Title: Schizosaccharomyces pombe erg27 3-keto-steroid reductase erg27

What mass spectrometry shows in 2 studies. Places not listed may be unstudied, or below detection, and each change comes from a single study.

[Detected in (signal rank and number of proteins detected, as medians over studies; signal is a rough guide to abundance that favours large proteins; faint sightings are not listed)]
• cultured cells	rank 1400 of 3000 (2 studies, 1300 to 1400)

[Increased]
• thiamine (5 h, slp1 repression) vs 0 h, in fission yeast p41-nmt1:slp1 cells grown in EMM: 1.5-fold (n=4)
• thiamine (6 h, slp1 repression) vs 0 h, in fission yeast p41-nmt1:slp1 cells grown in EMM: 1.6-fold (n=4)